Protein content of purified bull sperm cells from frozen semen (rows 1–239 of 1435)

Bull sperm from frozen semen straws were thawed, purified on a discontinuous Percoll gradient, pooled, lysed and digested for shotgun proteomics without glycopeptide enrichment. At ejaculation bovine sperm acquire proteins from seminal plasma, including the BSP family (such as PDC-109) and caltrin, which bind to the sperm membrane and regulate capacitation.

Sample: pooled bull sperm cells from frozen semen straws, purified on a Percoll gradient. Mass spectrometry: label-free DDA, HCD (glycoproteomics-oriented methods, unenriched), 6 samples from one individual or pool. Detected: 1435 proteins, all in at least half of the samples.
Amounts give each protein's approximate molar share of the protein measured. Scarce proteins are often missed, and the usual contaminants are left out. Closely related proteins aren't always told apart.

ODF1 (Outer dense fiber protein 1) [Q29438]: 7.8%; PYY2 (Caltrin) [P06833]: 5.2%; AKAP4 (A-kinase anchoring protein 4) [F1MYH5]: 4.5%; TUBB4B (Tubulin beta-4B chain) [Q3MHM5]: 3.3%; ACRV1 (Acrosomal vesicle protein 1) [Q32KR2]: 2.5%; GSTM3 (Glutathione S-transferase) [Q2KIV8]: 2.2%; TUBA3E (Tubulin alpha chain) [F2Z4K0]: 2.2%; ODF2 (Outer dense fiber protein 2) [F1MU43]: 2.2%; P02784 (Seminal plasma protein PDC-109): 1.9%; CALM (Calmodulin) [P62157]: 1.8%; GAPDHS (Glyceraldehyde-3-phosphate dehydrogenase, testis-specific) [Q2KJE5]: 1.7%; GPX4 (Phospholipid hydroperoxide glutathione peroxidase) [Q9N2J2]: 1.6%; SPINK2B (Serine peptidase inhibitor, Kazal type 2 (Acrosin-trypsin inhibitor)) [Q2TBS5]: 1.4%; ROPN1 (Ropporin-1) [F1N058]: 1.3%; SPACA1 (Sperm acrosome membrane-associated protein 1) [F1MN30]: 1.1%.
SUBH2BV (Histone H2B subacrosomal variant) [Q8WNR4]: 1.1%; DBIL5 (Diazepam-binding inhibitor-like 5) [Q9MZG3]: 1%; LUZP2 (Leucine zipper protein 2) [F6RGR9]: 0.96%; LDHC (L-lactate dehydrogenase) [E1BNS9]: 0.96%; VDAC2 (Non-selective voltage-gated ion channel VDAC2) [P68002]: 0.92%; G8CY12 (Beta-defensin): 0.89%; ZPBP (Zona pellucida binding protein) [F1N369]: 0.86%; SPAM1 (Hyaluronidase) [F1MTV1]: 0.85%; IZUMO4 (IZUMO family member 4) [F1MYA6]: 0.81%; DYNLL2 (Dynein light chain 2, cytoplasmic) [Q3MHR3]: 0.76%; ATP5F1A (ATP synthase subunit alpha) [F1MLB8]: 0.69%; AKAP3 (A-kinase anchor protein 3) [O77797]: 0.69%; VDAC3 (Non-selective voltage-gated ion channel VDAC3) [Q9MZ13]: 0.66%; ENO1 (2-phospho-D-glycerate hydro-lyase) [F1MB08]: 0.66%; ATP5F1B (ATP synthase F(1) complex catalytic subunit beta, mitochondrial) [P00829]: 0.65%.
ACR (Acrosin) [G5E5C6]: 0.64%; EQTN (Equatorin) [E1BPY2]: 0.64%; ASRGL1 (Isoaspartyl peptidase/L-asparaginase) [Q32LE5]: 0.61%; ATP6AP2 (Renin receptor) [P81134]: 0.6%; PRDX5 (Peroxiredoxin-5, mitochondrial) [Q9BGI1]: 0.58%; SRN (Seminal ribonuclease) [P00669]: 0.58%; MT-CO2 (Cytochrome c oxidase subunit 2) [P68530]: 0.56%; A0A3Q1M3K6 (Uncharacterized protein): 0.54%; H2AC20 (Histone H2A type 2-C) [A1A4R1]: 0.53%; TPI1 (Triosephosphate isomerase) [A0A452DIX3]: 0.53%; P81019 (Seminal plasma protein BSP-30 kDa): 0.52%; WFDC2 (WAP four-disulfide core domain 2) [Q3T0Z0]: 0.48%; ACRBP (Acrosin-binding protein) [E1B7S8]: 0.47%; SPESP1 (Sperm equatorial segment protein 1) [Q32KL7]: 0.47%; MDH2 (Malate dehydrogenase, mitochondrial) [Q32LG3]: 0.46%.
COX4I1 (Cytochrome c oxidase subunit 4 isoform 1, mitochondrial) [P00423]: 0.46%; RAB2B (RAB2B, member RAS onco family) [E1BC58]: 0.43%; ACTRT2 (Actin-related protein T2) [Q2TA43]: 0.42%; SPACA4 (Sperm acrosome membrane-associated protein 4) [Q32PB3]: 0.42%; SLC25A31 (ADP/ATP translocase) [F1MDK8]: 0.41%; SLC2A3 (Solute carrier family 2, facilitated glucose transporter member 3) [P58352]: 0.41%; CAPZB (F-actin-capping protein subunit beta) [P79136]: 0.4%; CCIN (Calicin) [Q28068]: 0.39%; SPACA3 (Sperm acrosome membrane-associated protein 3) [A6QQ77]: 0.38%; AK1 (Adenylate kinase isoenzyme 1) [P00570]: 0.37%; NT5C1B (5-nucleotidase, cytosolic IB) [F1ML59]: 0.36%; SPADH1 (Spermadhesin-1) [P29392]: 0.35%; FNDC8 (Fibronectin type III domain-containing protein 8) [F1MJQ7]: 0.35%; COX5B (Cytochrome c oxidase subunit 5B, mitochondrial) [P00428]: 0.34%; GSTT4 (Glutathione transferase) [E1BJX2]: 0.34%.
C3H1orf56 (Chromosome 3 C1orf56 homolog) [F1MF73]: 0.34%; SPACA5 (Sperm acrosome-associated protein 5) [Q32PD6]: 0.33%; SPATA31F3 (Protein SPATA31F3) [Q32LN6]: 0.32%; SPACA9 (Sperm acrosome associated 9) [A0A3Q1MYU9]: 0.32%; PRM2 (Protamine-2) [A0A3Q1M259]: 0.31%; HSPB9 (Heat shock protein beta-9) [Q2TBQ6]: 0.31%; CABYR (Calcium binding tyrosine phosphorylation regulated) [Q32L61]: 0.3%; COX7A2 (Cytochrome c oxidase subunit 7A2, mitochondrial) [A0A140T857]: 0.3%; C10H15orf48 (Chromosome 10 C15orf48 homolog) [A0A3Q1M537]: 0.3%; COX6B2 (Cytochrome c oxidase subunit 6B2) [Q6YFP9]: 0.29%; LELP1 (Late cornified envelope-like proline-rich protein 1) [Q32L04]: 0.28%; ALDOA (Fructose-bisphosphate aldolase) [A6QLL8]: 0.28%; IL4I1 (Interleukin 4 induced 1) [F1N191]: 0.28%; COX5A (Cytochrome c oxidase subunit 5A, mitochondrial) [P00426]: 0.27%; SPACDR (Sperm acrosome developmental regulator) [Q2T9X5]: 0.26%.
TMEM132B (Transmembrane protein 132B) [E1BKR8]: 0.26%; HK1 (Hexokinase) [A0A3Q1M0F0]: 0.26%; IQCN (IQ motif containing N) [A0A3Q1MGG8]: 0.26%; RDM1 (LRRC37AB_C domain-containing protein) [G3MX69]: 0.26%; CYLC2 (Cylicin-2) [Q28092]: 0.25%; TEKT5 (Tektin) [F1MGH5]: 0.24%; LOC617633 (Histone H2A) [A0A3Q1LYJ4]: 0.24%; PNPT1 (Polynucleotide phosphorylase 1) [E1BIQ0]: 0.24%; LOC100299268 (Fibronectin type-II domain-containing protein) [A0A3Q1MIM1]: 0.24%; FAM71B (Family with sequence similarity 71 member B) [F1N7X7]: 0.23%; MTCH2 (Mitochondrial carrier homolog 2) [A0A3S5ZPB1]: 0.23%; WBP2NL (Postacrosomal sheath WW domain-binding protein) [A3KFF6]: 0.22%; LYZL1 (Lysozyme-like protein 1) [A0JNM6]: 0.22%; LDHA (L-lactate dehydrogenase A chain) [P19858]: 0.22%; SPA17 (Sperm autoantigenic protein 17) [F1MI43]: 0.22%.
ATP5ME (ATP synthase F(0) complex subunit e, mitochondrial) [Q00361]: 0.21%; GSTO2 (Glutathione-dependent dehydroascorbate reductase) [E1BED9]: 0.21%; PPP1CC (Serine/threonine-protein phosphatase) [A0A3Q1MLW0]: 0.21%; UQCRB (Cytochrome b-c1 complex subunit 7) [P00129]: 0.21%; CYB5R1 (NADH-cytochrome b5 reductase 1) [Q3MHW9]: 0.2%; GLUL (Glutamine synthetase) [P15103]: 0.2%; TEKT3 (Tektin) [F1MX07]: 0.19%; ATP5PO (ATP synthase peripheral stalk subunit OSCP) [A0A3Q1MVM8]: 0.18%; ATP5PD (ATP synthase peripheral stalk subunit d, mitochondrial) [P13620]: 0.18%; P04557 (Seminal plasma protein A3): 0.18%; SPMIP6 (Sperm microtubule inner protein 6) [Q32KP0]: 0.17%; PFN3 (Profilin-3) [Q32PB1]: 0.17%; PGAM2 (Phosphoglycerate mutase) [F1N2F2]: 0.17%; LOC538702 (Glycerol kinase) [Q2NKZ8]: 0.17%; spadh2 (Spermadhesin 2) [Q4R0H2]: 0.17%.
CS (Citrate synthase, mitochondrial) [Q29RK1]: 0.16%; ATP5MF (ATP synthase F(0) complex subunit f, mitochondrial) [Q28851]: 0.16%; SCCPDH (Saccharopine dehydrogenase-like oxidoreductase) [F1MX05]: 0.16%; A0A3Q1M4H6 (Uncharacterized protein): 0.16%; PRKAR2A (cAMP-dependent protein kinase type II-alpha regulatory subunit) [P00515]: 0.16%; ACE (Angiotensin-converting enzyme) [P12820]: 0.16%; KANSL1L (KAT8 regulatory NSL complex subunit 1 like) [G3MY36]: 0.16%; TSPAN8 (Tetraspanin) [F1MP86]: 0.15%; GLIPR1L1 (GLIPR1-like protein 1) [Q32LB5]: 0.15%; ELSPBP1 (Epididymal sperm binding protein 1) [E1B9P4]: 0.15%; HSPA1L (Heat shock 70 kDa protein 1-like) [P0CB32]: 0.15%; LYZL4 (Lysozyme-like protein 4) [Q2T9N7]: 0.15%; LOC132344161 (COX6C domain-containing protein) [A0A3Q1LXK7]: 0.15%; PDHB (Pyruvate dehydrogenase E1 component subunit beta, mitochondrial) [P11966]: 0.15%; ACTL7A (Actin-like protein 7A) [Q32KZ2]: 0.15%.
UQCRC2 (Cytochrome b-c1 complex subunit 2, mitochondrial) [P23004]: 0.14%; DYNLL1 (Dynein light chain 1, cytoplasmic) [P61285]: 0.14%; CLU (Clusterin) [P17697]: 0.14%; LDHAL6B (L-lactate dehydrogenase A-like 6B) [Q3T056]: 0.14%; HIBADH (3-hydroxyisobutyrate dehydrogenase, mitochondrial) [Q2HJD7]: 0.14%; CIMIP2A (Ciliary microtubule inner protein 2A) [G3X6E2]: 0.13%; OAZ3 (Ornithine decarboxylase antizyme 3) [E1BHV9]: 0.13%; TPPP2 (Tubulin polymerization-promoting protein family member 2) [Q3T077]: 0.13%; ACTRT3 (Actin related protein M1) [Q2TBH3]: 0.13%; TMCO2 (Transmembrane and coiled-coil domain-containing protein 2) [Q2NKV5]: 0.12%, seen in 5 of 6; NPPC (C-type natriuretic peptide) [A0A452DJ99]: 0.12%; BCS1L (Mitochondrial chaperone BCS1) [Q5E9H5]: 0.12%; YWHAZ (14-3-3 protein zeta/delta) [P63103]: 0.12%; SUCLG2 (Succinate--CoA ligase [GDP-forming] subunit beta, mitochondrial) [Q3MHX5]: 0.12%; VAMP3 (Vesicle-associated membrane protein 3) [Q2KJD2]: 0.12%.
ACO2 (Aconitate hydratase, mitochondrial) [A0A3Q1M6K6]: 0.12%; DYNLRB2 (Dynein light chain roadblock-type 2) [Q32P85]: 0.12%; ATP5MJ (ATP synthase F(0) complex subunit j, mitochondrial) [P14790]: 0.12%; PRKAR1A (cAMP-dependent protein kinase type I-alpha regulatory subunit) [P00514]: 0.12%; TEKT4 (Tektin-4) [Q2TA38]: 0.12%; PKM (Pyruvate kinase) [A5D984]: 0.11%; LOC616410 (Uncharacterized protein) [E1B7X2]: 0.11%; SPATA18 (Mitochondria-eating protein) [E1BLK7]: 0.11%; UQCRC1 (Cytochrome b-c1 complex subunit 1, mitochondrial) [P31800]: 0.11%; CPQ (Carboxypeptidase Q) [A0A3Q1LSW9]: 0.11%; VPS35 (Vacuolar protein sorting-associated protein 35) [Q2HJG5]: 0.11%, seen in 5 of 6; LOC112441537 (Glutathione peroxidase) [A0A3Q1M7E3]: 0.11%; HSPD1 (60 kDa chaperonin) [F1MUZ9]: 0.11%; MICOS10 (MICOS complex subunit MIC10) [A0A3Q1LSN3]: 0.11%; TSGA10 (Testis specific 10) [E1BE64]: 0.1%.
ATP5F1D (ATP synthase F(1) complex subunit delta, mitochondrial) [P05630]: 0.1%; LOC780846 (Peptidase S1 domain-containing protein) [F1MDE9]: 0.1%; TMEM190 (Transmembrane protein 190) [E1BJD3]: 0.1%; PRM1 (Sperm protamine P1) [P02318]: 0.1%; ODF3 (Outer dense fiber protein 3) [G3X6A7]: 0.098%; BANF1 (Barrier-to-autointegration factor) [P61283]: 0.097%; CYLC1 (Cylicin-1) [P35662]: 0.097%; ACTG1 (Actin, cytoplasmic 2) [P63258]: 0.094%; GPI (Glucose-6-phosphate isomerase) [Q3ZBD7]: 0.094%; HSPE1 (10 kDa heat shock protein, mitochondrial) [A0A3Q1N8Q5]: 0.094%; GK2 (Glycerol kinase) [F1MSV5]: 0.093%; UQCRH (Cytochrome b-c1 complex subunit 6, mitochondrial) [P00126]: 0.092%; ATP5MG (ATP synthase F(0) complex subunit g, mitochondrial) [Q28852]: 0.09%; CAPZA3 (F-actin-capping protein subunit alpha) [Q32KS3]: 0.09%; SYPL1 (Synaptophysin like 1) [A0A3S5ZPC1]: 0.09%.
PEBP1 (Phosphatidylethanolamine-binding protein 1) [P13696]: 0.088%; DNALI1 (Dynein axonemal light intermediate chain 1) [E1BN01]: 0.088%; VAPA (Vesicle-associated membrane protein-associated protein A) [Q0VCY1]: 0.087%; ROPN1L (Ropporin-1-like protein) [F1N7K1]: 0.087%; G3X6J2 (FAM75 domain-containing protein): 0.087%; GPD2 (Glycerol-3-phosphate dehydrogenase, mitochondrial) [A6QLU1]: 0.085%; ECI2 (Enoyl-CoA delta isomerase 2) [F1MWY9]: 0.085%; CYCT (Cytochrome c 2) [Q3SZT9]: 0.084%; PACRG (Parkin coregulated gene protein) [A5PK71]: 0.082%; PEBP4 (Phosphatidylethanolamine-binding protein 4) [Q3T010]: 0.081%; PDHA2 (Pyruvate dehydrogenase E1 component subunit alpha) [Q2T9Y3]: 0.081%; CCDC136 (Coiled-coil domain containing 136) [F1N343]: 0.08%; CTSF (Cathepsin F) [Q0VCU3]: 0.08%; HTRA2 (Serine protease HTRA2, mitochondrial) [A0JNK3]: 0.079%; HSPA2 (Heat shock 70kDa protein 1A) [A7E3Q2]: 0.078%.
SPATA19 (Spermatogenesis-associated protein 19, mitochondrial) [Q3SZQ3]: 0.078%; SPATC1 (Spermatosis and centriole associated 1) [F1MUB8]: 0.078%; ACADVL (Very long-chain specific acyl-CoA dehydrogenase, mitochondrial) [P48818]: 0.077%; TEKT2 (Tektin-2) [Q2T9Q6]: 0.076%; MT-ATP8 (ATP synthase F(0) complex subunit 8) [P03929]: 0.075%; TMEM210 (Transmembrane protein 210) [G3MZU8]: 0.075%; AGA (Aspartylglucosaminidase) [F1MGY9]: 0.073%; HSP90AA1 (Heat shock protein HSP 90-alpha) [Q76LV2]: 0.073%; SOD1 (Superoxide dismutase [Cu-Zn]) [P00442]: 0.072%; NDUFAB1 (Acyl carrier protein, mitochondrial) [P52505]: 0.071%; LOC784495 (LOC784495 protein) [A1A4P8]: 0.071%; RSPH9 (Radial spoke head protein 9 homolog) [Q2KIU7]: 0.07%; SDHB (Succinate dehydrogenase [ubiquinone] iron-sulfur subunit, mitochondrial) [A0A452DI87]: 0.069%; RAB2A (RAB2A, member RAS oncogene family) [Q148J4]: 0.069%; PARK7 (Parkinson disease protein 7 homolog) [Q5E946]: 0.067%.
A0A3Q1MB60 (Uncharacterized protein): 0.066%; LAP3 (Cytosol aminopeptidase) [P00727]: 0.066%; DLST (Dihydrolipoyllysine-residue succinyltransferase component of 2-oxoglutarate dehydrogenase complex, mitochondrial) [A0A3Q1LTZ5]: 0.065%; PGK1 (Phosphoglycerate kinase 1) [Q3T0P6]: 0.065%; PRKACA (cAMP-dependent protein kinase catalytic subunit alpha) [P00517]: 0.065%; A0A3Q1LV19 (DUF4599 domain-containing protein): 0.065%; ATP5PB (ATP synthase subunit b) [A0A3Q1M4M4]: 0.063%; USP24 (Ubiquitinyl hydrolase 1) [E1BND0]: 0.063%; SDHA (Succinate dehydrogenase [ubiquinone] flavoprotein subunit, mitochondrial) [A0A3Q1MCH3]: 0.063%; TEX101 (TEX101 protein) [A6QPE3]: 0.062%; FSCB (Fibrous sheath CABYR-binding protein) [Q2T9N0]: 0.062%; ACAT1 (Acetyl-CoA acetyltransferase, mitochondrial) [Q29RZ0]: 0.061%; LOC789612 (Uncharacterized protein) [F1N6K8]: 0.061%; IQCF1 (IQ domain-containing protein F1) [Q3SYS7]: 0.06%; HADHA (Enoyl-CoA hydratase) [Q3SZ00]: 0.06%.
ACADM (Medium-chain specific acyl-CoA dehydrogenase, mitochondrial) [Q3SZB4]: 0.06%; OGDH (2-oxoglutarate dehydrogenase complex component E1) [Q148N0]: 0.059%; EEF1B (Elongation factor 1-beta) [Q5E983]: 0.059%; FH (Fumarate hydratase, mitochondrial) [Q148D3]: 0.058%; IDH3A (Isocitrate dehydrogenase) [A0A3Q1MLP3]: 0.058%; H2BC18 (Histone H2B) [A0A452DJK3]: 0.057%; CCT3 (T-complex protein 1 subunit gamma) [Q3T0K2]: 0.057%; ATP5F1C (ATP synthase F(1) complex subunit gamma, mitochondrial) [P05631]: 0.056%; CFAP20 (Cilia- and flagella-associated protein 20) [Q6B857]: 0.055%; TIMP2 (Metalloproteinase inhibitor 2) [F1N430]: 0.055%; NDUFB3 (NADH dehydrogenase [ubiquinone] 1 beta subcomplex subunit 3) [Q02365]: 0.054%; ADAM2 (Disintegrin and metalloproteinase domain-containing protein 2) [O77780]: 0.053%; SMCP (Sperm mitochondria-associated cysteine-rich protein) [Q5RZ69]: 0.052%; PHB1 (Prohibitin 1) [Q3T165]: 0.052%; TFAM (Transcription factor A, mitochondrial) [E1BA21]: 0.052%.
DLAT (Dihydrolipoyllysine-residue acetyltransferase component of pyruvate dehydrogenase complex) [P11180]: 0.052%; FUNDC2 (FUN14 domain-containing protein 2) [Q8MJN0]: 0.052%; ACSS1 (Acetyl-coenzyme A synthetase) [F1MQX0]: 0.051%; SUCLG1 (Succinate--CoA ligase [ADP/GDP-forming] subunit alpha, mitochondrial) [Q58DR8]: 0.051%; LOC523631 (Histone H2A) [Q32P61]: 0.05%; EFHC2 (EF-hand domain-containing family member C2) [A0A3Q1N1R0]: 0.049%; OXCT1 (Succinyl-CoA:3-ketoacid-coenzyme A transferase) [Q24JZ7]: 0.049%; A0A3Q1MT20 (Uncharacterized protein): 0.048%; UQCRFS1 (Cytochrome b-c1 complex subunit Rieske, mitochondrial) [P13272]: 0.048%; FAM71D (Protein FAM71D) [A0A3Q1MP23]: 0.047%; LOC616319 (Phosphate carrier protein, mitochondrial) [A6QQ54]: 0.047%; ZAN (Zonadhesin) [E1BNL3]: 0.047%; LOC526524 (Peptidylprolyl isomerase) [Q2NKS8]: 0.046%; HADHB (Trifunctional enzyme subunit beta, mitochondrial) [O46629]: 0.046%.

ODF1 and AKAP4 of the tail rank at the top together with tubulins, while caltrin, PDC-109 and BSP-30 kDa are seminal plasma proteins adsorbed onto the sperm surface rather than made by the cells. Acrosomal proteins (ACRV1, SPACA1, ZPBP, hyaluronidase SPAM1, acrosin, equatorin) and mitochondrial proteins of the midpiece (VDAC2, ATP synthase subunits, cytochrome c oxidase) are also prominent. The sperm-specific histone H2B subacrosomal variant ranks highly, reflecting its location in the perinuclear theca.